== Bacteroides thetaiotaomicron BT_3560 (TonB-dependent receptor) ==

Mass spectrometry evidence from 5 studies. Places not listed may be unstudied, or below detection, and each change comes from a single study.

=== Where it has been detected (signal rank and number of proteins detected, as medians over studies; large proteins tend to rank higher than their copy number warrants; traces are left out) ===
cultured cells | #220 of 1900 (4 studies, 200 to 1200)
cultured cells (Bacteroides thetaiotaomicron with Agathobacter rectalis) | #1200 of 2000 (1 study)

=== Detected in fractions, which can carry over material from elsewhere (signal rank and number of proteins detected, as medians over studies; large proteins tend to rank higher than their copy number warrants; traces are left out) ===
cultured cells, membranes | #67 of 3200 (1 study)

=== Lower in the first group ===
egg-white protein vs glucose as sole carbon source [Bacteroides thetaiotaomicron VPI-5482 cultures in minimal medium]: 2.1× (n=3)
mucin vs glucose as sole carbon source [Bacteroides thetaiotaomicron VPI-5482 cultures in minimal medium]: 1.8× (n=3)
soy protein vs glucose as sole carbon source [Bacteroides thetaiotaomicron VPI-5482 cultures in minimal medium]: 1.9× (n=3)
yeast protein vs glucose as sole carbon source [Bacteroides thetaiotaomicron VPI-5482 cultures in minimal medium]: 1.8× (n=3)